# Ptprn Receptor-type tyrosine-protein phosphatase-like N, Rattus norvegicus

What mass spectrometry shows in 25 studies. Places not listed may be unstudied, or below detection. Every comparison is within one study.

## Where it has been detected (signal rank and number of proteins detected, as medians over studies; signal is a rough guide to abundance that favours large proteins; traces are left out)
amygdala | no. 29 of 76 (1 study)
dorsal striatum | no. 37 of 66 (1 study)
prefrontal cortex | no. 37 of 64 (1 study)
hypothalamus | no. 45 of 77 (1 study)
neurointermediate lobe of pituitary | no. 440 of 7400 (2 studies, 260 to 630)
cultured neuronal cells | no. 740 of 6300 (1 study)
INS-1E cells | no. 1100 of 10000 (1 study)
cerebrospinal fluid | no. 450 of 990 (1 study)
PC12 cells | no. 1000 of 3600 (1 study)
spinal cord | no. 2000 of 6600 (3 studies, 1400 to 2700)
medial amygdala | no. 2100 of 4500 (1 study)
hippocampus | no. 2700 of 5600 (5 studies, 2000 to 4800)
nucleus accumbens | no. 2500 of 4600 (3 studies, 27 to 3500)
INS-1 cells | no. 3000 of 5000 (1 study)
frontal cortex | no. 3900 of 5800 (2 studies, 3200 to 4700)

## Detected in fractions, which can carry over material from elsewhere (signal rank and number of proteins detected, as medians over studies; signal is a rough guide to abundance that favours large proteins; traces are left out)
PC12 cells, culture medium | no. 100 of 1200 (1 study)
INS-1E cells, membranes | no. 530 of 9300 (1 study)
INS-1E cells, nucleus | no. 1400 of 9300 (1 study)
cultured neuronal cells, culture medium | no. 830 of 2900 (1 study)

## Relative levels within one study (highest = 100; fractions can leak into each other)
fractions of INS-1E cells: membranes 100, whole 42, nucleus 37, cytoplasm 2

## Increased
ATG5 knockout vs wild type, in rat PC12 cells (total cell lysate): 1.6× (n=3)

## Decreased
thapsigargin 200 nM (24 h) vs untreated, in rat INS-1E insulinoma cells: 1.4× (n=2)

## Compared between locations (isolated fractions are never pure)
synaptic vesicle fraction vs synaptosome fraction, in Rattus norvegicus brain: 5.5× higher (n=3)
cytoplasm vs total lysate, in Rattus norvegicus INS-1E cells: 29× lower (n=3)
membrane fraction vs total lysate, in Rattus norvegicus INS-1E cells: 1.9× higher (n=3)